**Oryza sativa Os08g0225000 (3-hydroxyacyl-[acyl-carrier-protein] dehydratase)**

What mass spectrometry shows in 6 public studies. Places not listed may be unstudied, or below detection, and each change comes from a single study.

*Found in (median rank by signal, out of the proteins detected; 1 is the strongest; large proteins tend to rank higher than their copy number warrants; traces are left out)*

seed | no. 590 of 6000 (1 study)
leaf | no. 1100 of 7700 (4 studies, 430 to 5600)
cultured cells | no. 550 of 1900 (1 study)
shoot (Oryza sativa with Rhizoctonia solani) | no. 1200 of 4300 (1 study)
shoot | no. 1300 of 4300 (1 study)